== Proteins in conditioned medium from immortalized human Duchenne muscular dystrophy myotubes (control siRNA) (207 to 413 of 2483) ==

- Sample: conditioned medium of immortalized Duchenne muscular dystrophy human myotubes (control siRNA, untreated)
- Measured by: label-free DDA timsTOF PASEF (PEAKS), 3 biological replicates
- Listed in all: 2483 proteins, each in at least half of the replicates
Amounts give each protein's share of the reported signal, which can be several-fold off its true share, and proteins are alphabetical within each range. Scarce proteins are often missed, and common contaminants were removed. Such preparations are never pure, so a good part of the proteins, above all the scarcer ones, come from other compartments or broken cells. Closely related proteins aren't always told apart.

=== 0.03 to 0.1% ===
gene name	protein id
ABI3BP	Q7Z7G0
ACTR2	P61160
AGRN	O00468
AGT	P01019
AK1	P00568
ALDOC	P09972
ANXA2P2	A6NMY6
APLP2	Q06481
APOE	P02649
ARPC2	O15144
ASAH1	Q13510
ATP5F1B	P06576
BMP1	P13497
CAB39	Q9Y376
CAD	P27708
CAP1	Q01518
CAPG	P40121
CAPZA1	P52907
CCN1	O00622
CCN2	P29279
CCT2	P78371
CCT3	P49368
CCT5	P48643
CCT7	Q99832
CD109	Q6YHK3
CD44	P16070
CDV3	Q9UKY7
CLEC11A	Q9Y240
CLSTN1	O94985
CNBP	P62633
CNDP2	Q96KP4
COL12A1	Q99715
COL15A1	P39059
COL5A1	P20908
COL5A2	P05997
CRIP2	P52943
CRYAB	P02511
CTSA	P10619
CTSB	P07858
CTSZ	Q9UBR2
CTTN	Q14247
CYCS	P99999
DCTN2	Q13561
DDB1	Q16531
DPYSL2	Q16555
EEF1B2	P24534
EEF1D	P29692
ENO3	P13929
ERH	P84090
EZR	P15311
FBLN1	P23142
FHL1	Q13642
FKBP10	Q96AY3
FKBP3	Q00688
FLNB	O75369
FSCN1	Q16658
G6PD	P11413
GAA	P10253
GANAB	Q14697
GBE1	Q04446
GDI1	P31150
GGH	Q92820
GLG1	Q92896
GLO1	Q04760
GLOD4	Q9HC38
GOT1	P17174
GRN	P28799
GSR	P00390
HARS1	P12081
HDGF	P51858
HEXA	P06865
HK1	P19367
HLA-A	P04439
HLA-C	P10321
HMGCS1	Q01581
HNRNPD	Q14103
HSP90AB3P	Q58FF7
HSP90AB4P	Q58FF6
HSPA1A	P0DMV8
HSPB2	Q16082
HSPE1	P61604
IGF2R	P11717
IGFBP3	P17936
IGFBP4	P22692
IGFBP5	P24593
ILF2	Q12905
ILF3	Q12906
ISG15	P05161
ITGB1	P05556
JPT1	Q9UK76
KIF5B	P33176
KPNB1	Q14974
KTN1	Q86UP2
LAMA5	O15230
LAMB1	P07942
LAMB2	P55268
LAP3	P28838
LASP1	Q14847
LDLR	P01130
LMNB1	P20700
LMO7	Q8WWI1
LOXL2	Q9Y4K0
LRRFIP2	Q9Y608
LTA4H	P09960
LTBP2	Q14767
MAN2A1	Q16706
MAP1B	P46821
MDH2	P40926
MEGF10	Q96KG7
MFAP5	Q13361
MRC2	Q9UBG0
MTPN	P58546
MYBPH	Q13203
NACA	E9PAV3
NID1	P14543
NNMT	P40261
NPC2	P61916
NPNT	Q6UXI9
NUDC	Q9Y266
NUDT1	P36639
OLFML3	Q9NRN5
OTUB1	Q96FW1
PA2G4	Q9UQ80
PAFAH1B1	P43034
PALLD	Q8WX93
PARK7	Q99497
PCBP1	Q15365
PDIA6	Q15084
PDLIM5	Q96HC4
PEPD	P12955
PGLS	O95336
PLAU	P00749
PLOD1	Q02809
PPP2R1A	P30153
PRDX2	P32119
PRDX3	P30048
PRMT1	Q99873
PRUNE2	Q8WUY3
PSMA3	P25788
PSMA4	P25789
PSMA8	Q8TAA3
PSMB1	P20618
PSMB2	P49721
PSMB3	P49720
PSMB4	P28070
PSMB5	P28074
PSMD1	Q99460
PSMD11	O00231
PSMD2	Q13200
PSME2	Q9UL46
PTK7	Q13308
PTPRK	Q15262
PVR	P15151
PYGL	P06737
RAN	P62826
RDX	P35241
RNH1	P13489
RPL10A	P62906
RPL12	P30050
RPL5	P46777
RPLP2	P05387
RPS12	P25398
RPS19	P39019
RPS28	P62857
RPSA	P08865
RSU1	Q15404
S100A10	P60903
S100A13	Q99584
S100A16	Q96FQ6
SEC22B	O75396
SEMA3C	Q99985
SEMA7A	O75326
SEPTIN11	Q9NVA2
SEPTIN2	Q15019
SEPTIN9	Q9UHD8
SERBP1	Q8NC51
SERPINB6	P35237
SETD7	Q8WTS6
SF3B3	Q15393
SMYD1	Q8NB12
SND1	Q7KZF4
STIP1	P31948
STRAP	Q9Y3F4
SYNPO2	Q9UMS6
TALDO1	P37837
TBCA	O75347
TCP1	P17987
TGFB2	P61812
TMOD3	Q9NYL9
TNNC1	P63316
TNNI1	P19237
TNNT2	P45379
TP53I3	Q53FA7
TPD52L2	O43399
TPM4	P67936
TPT1L	Q56UQ5
TRIM28	Q13263
TUBB6	Q9BUF5
TXNDC17	Q9BRA2
UBE2L3	P68036
UGP2	Q16851
USP14	P54578
USP5	P45974
WARS1	P23381
XRCC5	P13010
XRCC6	P12956
YWHAQ	P27348